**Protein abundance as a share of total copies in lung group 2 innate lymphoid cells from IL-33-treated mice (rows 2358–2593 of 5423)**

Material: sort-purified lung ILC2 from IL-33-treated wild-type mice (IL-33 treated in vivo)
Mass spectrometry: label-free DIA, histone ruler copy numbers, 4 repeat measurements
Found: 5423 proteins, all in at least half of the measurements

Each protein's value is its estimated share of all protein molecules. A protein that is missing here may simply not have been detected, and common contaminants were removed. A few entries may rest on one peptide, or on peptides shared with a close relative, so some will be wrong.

| rank | gene | accession | description | share (ppm) |
| --- | --- | --- | --- | --- |
| 2358 | Vmp1 | Q99KU0 | Vacuole membrane protein 1 | 13 |
| 2359 | Arhgap18 | Q8K0Q5 | Rho GTPase-activating protein 18 | 13 |
| 2360 | Trpv2 | Q9WTR1 | Transient receptor potential cation channel subfamily V member 2 | 13 |
| 2361 | Mtnd1 | P03888 | NADH-ubiquinone oxidoreductase chain 1 | 13 |
| 2362 | Vta1 | Q9CR26 | Vacuolar protein sorting-associated protein VTA1 homolog | 13 |
| 2363 | Erlin2 | Q8BFZ9 | Erlin-2 | 13 |
| 2364 | Naa10 | Q9QY36 | N-alpha-acetyltransferase 10 | 13 |
| 2365 | Cdk5 | P49615 | Cyclin-dependent kinase 5 | 13 |
| 2366 | Prp4k | Q61136 | Serine/threonine-protein kinase PRP4 homolog | 13 |
| 2367 | Derl1 | Q99J56 | Derlin-1 | 13 |
| 2368 | Usp15 | Q8R5H1 | Ubiquitin carboxyl-terminal hydrolase 15 | 13 |
| 2369 | Ctsb | P10605 | Cathepsin B | 13 |
| 2370 | Trmt112 | Q9DCG9 | Multifunctional methyltransferase subunit TRM112-like protein | 13 |
| 2371 | Dap3 | Q9ER88 | Small ribosomal subunit protein mS29 | 13 |
| 2372 | Il5 | P04401 | Interleukin-5 | 13 |
| 2373 | Eps15 | P42567 | Epidermal growth factor receptor substrate 15 | 13 |
| 2374 | Pnpt1 | Q8K1R3 | Polyribonucleotide nucleotidyltransferase 1, mitochondrial | 13 |
| 2375 | Pea15 | Q62048 | Astrocytic phosphoprotein PEA-15 | 13 |
| 2376 | Ap3m1 | Q9JKC8 | AP-3 complex subunit mu-1 | 13 |
| 2377 | Bcl7c | O08664 | B-cell CLL/lymphoma 7 protein family member C | 13 |
| 2378 | Ttpal | Q9D3D0 | Alpha-tocopherol transfer protein-like | 13 |
| 2379 | Toe1 | Q9D2E2 | Target of EGR1 protein 1 | 13 |
| 2380 | Mrpl16 | Q99N93 | Large ribosomal subunit protein uL16m | 13 |
| 2381 | Trappc4 | Q9ES56 | Trafficking protein particle complex subunit 4 | 13 |
| 2382 | Arid1a | A2BH40 | AT-rich interactive domain-containing protein 1A | 13 |
| 2383 | Gosr2 | O35166 | Golgi SNAP receptor complex member 2 | 13 |
| 2384 | Bag6 | Q9Z1R2 | Large proline-rich protein BAG6 | 13 |
| 2385 | Thoc1 | Q8R3N6 | THO complex subunit 1 | 13 |
| 2386 | Xab2 | Q9DCD2 | Pre-mRNA-splicing factor SYF1 | 13 |
| 2387 | Paxbp1 | P58501 | PAX3- and PAX7-binding protein 1 | 13 |
| 2388 | Rbm15 | Q0VBL3 | RNA-binding protein 15 | 13 |
| 2389 | Smpd4 | Q6ZPR5 | Sphingomyelin phosphodiesterase 4 | 13 |
| 2390 | Mtch1 | Q791T5 | Mitochondrial carrier homolog 1 | 13 |
| 2391 | Eml3 | Q8VC03 | Echinoderm microtubule-associated protein-like 3 | 13 |
| 2392 | Eci2 | Q9WUR2 | Enoyl-CoA delta isomerase 2 | 13 |
| 2393 | Ttc39b | Q8BYY4 | Tetratricopeptide repeat protein 39B | 13 |
| 2394 | Aaas | P58742 | Aladin | 13 |
| 2395 | Pik3cd | O35904 | Phosphatidylinositol 4,5-bisphosphate 3-kinase catalytic subunit delta isoform | 13 |
| 2396 | Mrpl37 | Q921S7 | Large ribosomal subunit protein mL37 | 13 |
| 2397 | Ppp4r3a | Q6P2K6 | Serine/threonine-protein phosphatase 4 regulatory subunit 3A | 13 |
| 2398 | Mfap1a/Mfap1b | C0HKD8 | Microfibrillar-associated protein 1A | 13 |
| 2399 | Ptcd3 | Q14C51 | Small ribosomal subunit protein mS39 | 13 |
| 2400 | Eif2b3 | B1AUN2 | Eukaryotic translation initiation factor 2B, subunit 3 | 13 |
| 2401 | Qki | Q9QYS9 | KH domain-containing RNA-binding protein QKI | 13 |
| 2402 | Dglucy | Q8BH86 | D-glutamate cyclase, mitochondrial | 13 |
| 2403 | Ap1s1 | P61967 | AP-1 complex subunit sigma-1A | 13 |
| 2404 | Cyp20a1 | Q8BKE6 | Cytochrome P450 20A1 | 13 |
| 2405 | Cept1 | Q8BGS7 | Choline/ethanolaminephosphotransferase 1 | 13 |
| 2406 | Ptpra | P18052 | Receptor-type tyrosine-protein phosphatase alpha | 13 |
| 2407 | Pde12 | Q3TIU4 | 2',5'-phosphodiesterase 12 | 13 |
| 2408 | Bola1 | Q9D8S9 | BolA-like protein 1 | 13 |
| 2409 | Cnot1 | Q6ZQ08 | CCR4-NOT transcription complex subunit 1 | 13 |
| 2410 | Rbm28 | Q8CGC6 | RNA-binding protein 28 | 13 |
| 2411 | Morc3 | F7BJB9 | MORC family CW-type zinc finger protein 3 | 13 |
| 2412 | Cul4b | A2A432 | Cullin-4B | 13 |
| 2413 | Dpp9 | Q8BVG4 | Dipeptidyl peptidase 9 | 13 |
| 2414 | Map2k4 | P47809 | Dual specificity mitogen-activated protein kinase kinase 4 | 13 |
| 2415 | Thoc7 | Q7TMY4 | THO complex subunit 7 homolog | 13 |
| 2416 | Ttc39c | Q8VE09 | Tetratricopeptide repeat protein 39C | 13 |
| 2417 | Dock10 | Q8BZN6 | Dedicator of cytokinesis protein 10 | 13 |
| 2418 | Naga | Q9QWR8 | Alpha-N-acetylgalactosaminidase | 13 |
| 2419 | Mta1 | Q8K4B0 | Metastasis-associated protein MTA1 | 13 |
| 2420 | Cdc40 | Q9DC48 | Pre-mRNA-processing factor 17 | 13 |
| 2421 | Agap2 | Q3UHD9 | Arf-GAP with GTPase, ANK repeat and PH domain-containing protein 2 | 13 |
| 2422 | Mrpl9 | Q99N94 | Large ribosomal subunit protein bL9m | 13 |
| 2423 | Ndrg3 | Q9QYF9 | Protein NDRG3 | 12 |
| 2424 | Hells | Q60848 | Lymphocyte-specific helicase | 12 |
| 2425 | Bcl2l13 | P59017 | Bcl-2-like protein 13 | 12 |
| 2426 | Rraga | Q80X95 | Ras-related GTP-binding protein A | 12 |
| 2427 | Cul2 | Q9D4H8 | Cullin-2 | 12 |
| 2428 | Slc66a3 | Q8C6U2 | Solute carrier family 66 member 3 | 12 |
| 2429 | Mepce | Q8K3A9 | 7SK snRNA methylphosphate capping enzyme | 12 |
| 2430 | Mrps22 | Q9CXW2 | Small ribosomal subunit protein mS22 | 12 |
| 2431 | Ggct | Q9D7X8 | Gamma-glutamylcyclotransferase | 12 |
| 2432 | Napg | Q9CWZ7 | Gamma-soluble NSF attachment protein | 12 |
| 2433 | Ap1g2 | O88512 | AP-1 complex subunit gamma-like 2 | 12 |
| 2434 | Eif4a2 | P10630 | Eukaryotic initiation factor 4A-II | 12 |
| 2435 | Rbm7 | Q9CQT2 | RNA-binding protein 7 | 12 |
| 2436 | Hat1 | Q8BY71 | Histone acetyltransferase type B catalytic subunit | 12 |
| 2437 | Romo1 | P60603 | Reactive oxygen species modulator 1 | 12 |
| 2438 | Acbd3 | Q8BMP6 | Golgi resident protein GCP60 | 12 |
| 2439 | Gimap5 | Q8BWF2 | GTPase IMAP family member 5 | 12 |
| 2440 | Mrps14 | Q9CR88 | Small ribosomal subunit protein uS14m | 12 |
| 2441 | Prcp | Q7TMR0 | Lysosomal Pro-X carboxypeptidase | 12 |
| 2442 | Isg20l2 | Q3U1G5 | Interferon-stimulated 20 kDa exonuclease-like 2 | 12 |
| 2443 | Sec63 | Q8VHE0 | Translocation protein SEC63 homolog | 12 |
| 2444 | Hmgn1 | P18608 | Non-histone chromosomal protein HMG-14 | 12 |
| 2445 | Nup58 | Q8R332 | Nucleoporin p58/p45 | 12 |
| 2446 | Mrpl40 | Q9Z2Q5 | Large ribosomal subunit protein mL40 | 12 |
| 2447 | Ap3b1 | Q9Z1T1 | AP-3 complex subunit beta-1 | 12 |
| 2448 | C3 | P01027 | Complement C3 | 12 |
| 2449 | Ptp4a2 | O70274 | Protein tyrosine phosphatase type IVA 2 | 12 |
| 2450 | Chp1 | P61022 | Calcineurin B homologous protein 1 | 12 |
| 2451 | Cpt2 | P52825 | Carnitine O-palmitoyltransferase 2, mitochondrial | 12 |
| 2452 | Naa40 | Q8VE10 | N-alpha-acetyltransferase 40 | 12 |
| 2453 | Imp3 | Q921Y2 | U3 small nucleolar ribonucleoprotein protein IMP3 | 12 |
| 2454 | Sigirr | Q9JLZ8 | Single Ig IL-1-related receptor | 12 |
| 2455 | Fam136a | Q9CR98 | Protein FAM136A | 12 |
| 2456 | Hk2 | O08528 | Hexokinase-2 | 12 |
| 2457 | Vps26a | P40336 | Vacuolar protein sorting-associated protein 26A | 12 |
| 2458 | Larp1 | Q6ZQ58 | La-related protein 1 | 12 |
| 2459 | Utp18 | Q5SSI6 | U3 small nucleolar RNA-associated protein 18 homolog | 12 |
| 2460 | Actr10 | Q9QZB7 | Actin-related protein 10 | 12 |
| 2461 | Gtf2e2 | Q9D902 | General transcription factor IIE subunit 2 | 12 |
| 2462 | Ube2j1 | Q9JJZ4 | Ubiquitin-conjugating enzyme E2 J1 | 12 |
| 2463 | Prim1 | P20664 | DNA primase small subunit | 12 |
| 2464 | Asah1 | Q9WV54 | Acid ceramidase | 12 |
| 2465 | Hddc2 | Q3SXD3 | 5'-deoxynucleotidase HDDC2 | 12 |
| 2466 | Usp4 | P35123 | Ubiquitin carboxyl-terminal hydrolase 4 | 12 |
| 2467 | Dnajc13 | G3X922 | DnaJ heat shock protein family (Hsp40) member C13 | 12 |
| 2468 | Wtap | Q9ER69 | Pre-mRNA-splicing regulator WTAP | 12 |
| 2469 | Tle3 | Q08122 | Transducin-like enhancer protein 3 | 12 |
| 2470 | Cwc15 | Q9JHS9 | Spliceosome-associated protein CWC15 homolog | 12 |
| 2471 | Wdr26 | Q8C6G8 | WD repeat-containing protein 26 | 12 |
| 2472 | Zc3hc1 | Q80YV2 | Zinc finger C3HC-type protein 1 | 12 |
| 2473 | Rrp1b | Q91YK2 | Ribosomal RNA processing protein 1 homolog B | 12 |
| 2474 | Guk1 | Q64520 | Guanylate kinase | 12 |
| 2475 | Ripk1 | Q60855 | Receptor-interacting serine/threonine-protein kinase 1 | 12 |
| 2476 | Klc1 | O88447 | Kinesin light chain 1 | 12 |
| 2477 | Rps19bp1 | Q8C6B9 | Active regulator of SIRT1 | 12 |
| 2478 | Mrpl4 | Q9DCU6 | Large ribosomal subunit protein uL4m | 12 |
| 2479 | Mix23 | Q8R3Q6 | Protein MIX23 | 12 |
| 2480 | Chmp3 | Q9CQ10 | Charged multivesicular body protein 3 | 12 |
| 2481 | Rabep2 | Q91WG2 | Rab GTPase-binding effector protein 2 | 12 |
| 2482 | Ppig | A2AR02 | Peptidyl-prolyl cis-trans isomerase G | 12 |
| 2483 | Tma16 | Q9CR02 | Translation machinery-associated protein 16 | 12 |
| 2484 | Dctn5 | Q9QZB9 | Dynactin subunit 5 | 12 |
| 2485 | Zc3h18 | Q0P678 | Zinc finger CCCH domain-containing protein 18 | 12 |
| 2486 | Acot8 | P58137 | Acyl-coenzyme A thioesterase 8 | 12 |
| 2487 | Pigt | Q8BXQ2 | GPI-anchor transamidase component PIGT | 12 |
| 2488 | Baz1a | O88379 | Bromodomain adjacent to zinc finger domain protein 1A | 12 |
| 2489 | Cmc1 | Q9CPZ8 | COX assembly mitochondrial protein homolog | 12 |
| 2490 | Txnl4a | P83877 | Thioredoxin-like protein 4A | 12 |
| 2491 | Il2rg | P34902 | Cytokine receptor common subunit gamma | 12 |
| 2492 | Pno1 | Q9CPS7 | RNA-binding protein PNO1 | 12 |
| 2493 | Mrpl39 | Q9JKF7 | Large ribosomal subunit protein mL39 | 12 |
| 2494 | Cox17 | P56394 | Cytochrome c oxidase copper chaperone | 12 |
| 2495 | Acss1 | Q99NB1 | Acetyl-coenzyme A synthetase 2-like, mitochondrial | 11 |
| 2496 | Ccdc50 | Q810U5 | Coiled-coil domain-containing protein 50 | 11 |
| 2497 | Ormdl2 | Q9CQZ0 | ORM1-like protein 2 | 11 |
| 2498 | Myo1c | Q9WTI7 | Unconventional myosin-Ic | 11 |
| 2499 | Nelfb | Q8C4Y3 | Negative elongation factor B | 11 |
| 2500 | Mrps9 | Q9D7N3 | Small ribosomal subunit protein uS9m | 11 |
| 2501 | Sgpl1 | Q8R0X7 | Sphingosine-1-phosphate lyase 1 | 11 |
| 2502 | Cpsf1 | Q9EPU4 | Cleavage and polyadenylation specificity factor subunit 1 | 11 |
| 2503 | Abhd12 | Q99LR1 | Lysophosphatidylserine lipase ABHD12 | 11 |
| 2504 | Synj2bp | Q9D6K5 | Synaptojanin-2-binding protein | 11 |
| 2505 | Aup1 | P70295 | Lipid droplet-regulating VLDL assembly factor AUP1 | 11 |
| 2506 | Atp6v1h | Q8BVE3 | V-type proton ATPase subunit H | 11 |
| 2507 | Ppm1b | P36993 | Protein phosphatase 1B | 11 |
| 2508 | Nt5dc1 | Q8C5P5 | 5'-nucleotidase domain-containing protein 1 | 11 |
| 2509 | Dtd1 | Q9DD18 | D-aminoacyl-tRNA deacylase 1 | 11 |
| 2510 | Snapin | Q9Z266 | SNARE-associated protein Snapin | 11 |
| 2511 | Mrps7 | Q80X85 | Small ribosomal subunit protein uS7m | 11 |
| 2512 | Ttc9c | Q810A3 | Tetratricopeptide repeat protein 9C | 11 |
| 2513 | Myef2 | Q8C854 | Myelin expression factor 2 | 11 |
| 2514 | Tprkb | Q8QZZ7 | EKC/KEOPS complex subunit Tprkb | 11 |
| 2515 | Fhl2 | O70433 | Four and a half LIM domains protein 2 | 11 |
| 2516 | Herc4 | Q6PAV2 | Probable E3 ubiquitin-protein ligase HERC4 | 11 |
| 2517 | Rcor1 | Q8CFE3 | REST corepressor 1 | 11 |
| 2518 | Clptm1 | Q8VBZ3 | Putative lipid scramblase CLPTM1 | 11 |
| 2519 | Slc25a10 | Q9QZD8 | Mitochondrial dicarboxylate carrier | 11 |
| 2520 | Ddx27 | Q921N6 | Probable ATP-dependent RNA helicase DDX27 | 11 |
| 2521 | Taok3 | Q8BYC6 | Serine/threonine-protein kinase TAO3 | 11 |
| 2522 | Nadk2 | Q8C5H8 | NAD kinase 2, mitochondrial | 11 |
| 2523 | Isoc2a | P85094 | Isochorismatase domain-containing protein 2A | 11 |
| 2524 | Map1s | Q8C052 | Microtubule-associated protein 1S | 11 |
| 2525 | Vkorc1 | Q9CRC0 | Vitamin K epoxide reductase complex subunit 1 | 11 |
| 2526 | Dnph1 | Q80VJ3 | 5-hydroxymethyl-dUMP N-hydrolase | 11 |
| 2527 | Fbxo22 | Q78JE5 | F-box only protein 22 | 11 |
| 2528 | Kras | P32883 | GTPase KRas | 11 |
| 2529 | Flnb | Q80X90 | Filamin-B | 11 |
| 2530 | Vac14 | Q80WQ2 | Protein VAC14 homolog | 11 |
| 2531 | Babam2 | Q8K3W0 | BRISC and BRCA1-A complex member 2 | 11 |
| 2532 | Nfatc2ip | O09130 | NFATC2-interacting protein | 11 |
| 2533 | Osbp | Q3B7Z2 | Oxysterol-binding protein 1 | 11 |
| 2534 | Gmip | Q6PGG2 | GEM-interacting protein | 11 |
| 2535 | Fgfr1op2 | Q9CRA9 | FGFR1 oncogene partner 2 homolog | 11 |
| 2536 | Mrps15 | Q9DC71 | Small ribosomal subunit protein uS15m | 11 |
| 2537 | Nol7 | Q9D7Z3 | U3 small nucleolar RNA-associated protein NOL7 | 11 |
| 2538 | Thoc5 | Q8BKT7 | THO complex subunit 5 homolog | 11 |
| 2539 | Nudt16 | Q6P3D0 | U8 snoRNA-decapping enzyme | 11 |
| 2540 | Mrps27 | Q8BK72 | Small ribosomal subunit protein mS27 | 11 |
| 2541 | Gclc | P97494 | Glutamate--cysteine ligase catalytic subunit | 11 |
| 2542 | Hars2 | Q99KK9 | Histidine--tRNA ligase, mitochondrial | 11 |
| 2543 | Tfrc | Q62351 | Transferrin receptor protein 1 | 11 |
| 2544 | Glrx5 | Q80Y14 | Glutaredoxin-related protein 5, mitochondrial | 11 |
| 2545 | Mrrf | Q9D6S7 | Ribosome-recycling factor, mitochondrial | 11 |
| 2546 | Ppp1r9b | Q6R891 | Neurabin-2 | 11 |
| 2547 | Trim21 | Q62191 | E3 ubiquitin-protein ligase TRIM21 | 11 |
| 2548 | Ppil3 | Q9D6L8 | Peptidyl-prolyl cis-trans isomerase-like 3 | 11 |
| 2549 | B4galnt2 | Q09199 | Beta-1,4 N-acetylgalactosaminyltransferase 2 | 11 |
| 2550 | Lancl2 | Q9JJK2 | LanC-like protein 2 | 11 |
| 2551 | Rrp12 | Q6P5B0 | RRP12-like protein | 11 |
| 2552 | Ikbkb | O88351 | Inhibitor of nuclear factor kappa-B kinase subunit beta | 11 |
| 2553 | Lcmt1 | A0A0U1RNF2 | Leucine carboxyl methyltransferase 1 | 11 |
| 2554 | Nop9 | Q8BMC4 | Nucleolar protein 9 | 11 |
| 2555 | Dnajc11 | Q5U458 | DnaJ homolog subfamily C member 11 | 11 |
| 2556 | Arhgef7 | Q9ES28 | Rho guanine nucleotide exchange factor 7 | 11 |
| 2557 | Dock11 | A2AF47 | Dedicator of cytokinesis protein 11 | 11 |
| 2558 | Trip12 | G5E870 | E3 ubiquitin-protein ligase TRIP12 | 11 |
| 2559 | Grk6 | O70293 | G protein-coupled receptor kinase 6 | 11 |
| 2560 | Celf1 | P28659 | CUGBP Elav-like family member 1 | 11 |
| 2561 | Hspbp1 | Q99P31 | Hsp70-binding protein 1 | 11 |
| 2562 | Serpinf1 | P97298 | Pigment epithelium-derived factor | 11 |
| 2563 | Ube2f | Q9CY34 | NEDD8-conjugating enzyme UBE2F | 11 |
| 2564 | Surf1 | P09925 | Surfeit locus protein 1 | 11 |
| 2565 | Pelp1 | Q9DBD5 | Proline-, glutamic acid- and leucine-rich protein 1 | 11 |
| 2566 | Dnhd1 | D3Z2X2 | Dynein heavy chain domain-containing protein 1 | 11 |
| 2567 | Inpp5b | Q8K337 | Type II inositol 1,4,5-trisphosphate 5-phosphatase | 11 |
| 2568 | Snap29 | Q9ERB0 | Synaptosomal-associated protein 29 | 11 |
| 2569 | Agpat3 | Q9D517 | 1-acyl-sn-glycerol-3-phosphate acyltransferase gamma | 11 |
| 2570 | Fam177a1 | Q8BR63 | Protein FAM177A1 | 11 |
| 2571 | Lrch4 | Q921G6 | Leucine-rich repeat and calponin homology domain-containing protein 4 | 11 |
| 2572 | Gpkow | Q56A08 | G-patch domain and KOW motifs-containing protein | 11 |
| 2573 | Lrpap1 | P55302 | Alpha-2-macroglobulin receptor-associated protein | 11 |
| 2574 | Prkag2 | Q91WG5 | 5'-AMP-activated protein kinase subunit gamma-2 | 11 |
| 2575 | Iws1 | Q8C1D8 | Protein IWS1 homolog | 11 |
| 2576 | Cox20 | Q9D7J4 | Cytochrome c oxidase assembly protein COX20, mitochondrial | 11 |
| 2577 | Brk1 | Q91VR8 | Protein BRICK1 | 11 |
| 2578 | Setd3 | Q91WC0 | Actin-histidine N-methyltransferase | 11 |
| 2579 | Ncbp3 | Q8BZR9 | Nuclear cap-binding protein subunit 3 | 11 |
| 2580 | Nsa2 | Q9CR47 | Ribosome biogenesis protein NSA2 homolog | 11 |
| 2581 | Prkaca | P05132 | cAMP-dependent protein kinase catalytic subunit alpha | 11 |
| 2582 | Utp4 | Q8R2N2 | U3 small nucleolar RNA-associated protein 4 homolog | 10 |
| 2583 | Ppil2 | Q9D787 | RING-type E3 ubiquitin-protein ligase PPIL2 | 10 |
| 2584 | Ap3s1 | Q9DCR2 | AP-3 complex subunit sigma-1 | 10 |
| 2585 | Hacd2 | Q9D3B1 | Very-long-chain (3R)-3-hydroxyacyl-CoA dehydratase 2 | 10 |
| 2586 | Rgs1 | Q9JL25 | Regulator of G-protein signaling 1 | 10 |
| 2587 | Iscu | Q9D7P6 | Iron-sulfur cluster assembly enzyme ISCU | 10 |
| 2588 | Trmt10c | Q3UFY8 | tRNA methyltransferase 10 homolog C | 10 |
| 2589 | Tbcc | Q8VCN9 | Tubulin-specific chaperone C | 10 |
| 2590 | Higd1a | Q9JLR9 | HIG1 domain family member 1A, mitochondrial | 10 |
| 2591 | Ube3a | O08759 | Ubiquitin-protein ligase E3A | 10 |
| 2592 | Arl8b | Q9CQW2 | ADP-ribosylation factor-like protein 8B | 10 |
| 2593 | Rnf126 | Q91YL2 | E3 ubiquitin-protein ligase RNF126 | 10 |